== PRR3, Pathogenesis-related protein, Zea mays ==

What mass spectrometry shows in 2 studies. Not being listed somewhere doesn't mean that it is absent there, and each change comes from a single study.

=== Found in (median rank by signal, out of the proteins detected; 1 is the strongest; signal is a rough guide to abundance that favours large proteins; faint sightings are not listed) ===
  callus — #360 of 1400 (1 study)

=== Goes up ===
  callus induced from immature embryo (one month) vs immature embryo, in callus induced in culture from immature zygotic embryos of maize Tuxpeño VS-535 vs immature zygotic embryos of maize Tuxpeño VS-535: quantified only in Callus from immature (n=3)
  callus induced from mature embryo (one month) vs mature embryo, in callus induced in culture from mature zygotic embryos of maize Tuxpeño VS-535 vs mature zygotic embryos of maize Tuxpeño VS-535: quantified only in Callus from mature (n=3)

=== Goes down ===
  live vs autoclaved Andropogon inoculum, both under ambient moisture, in roots of greenhouse-grown maize plants inoculated with Andropogon virginicus soil rhizobiota: 15x (n=3)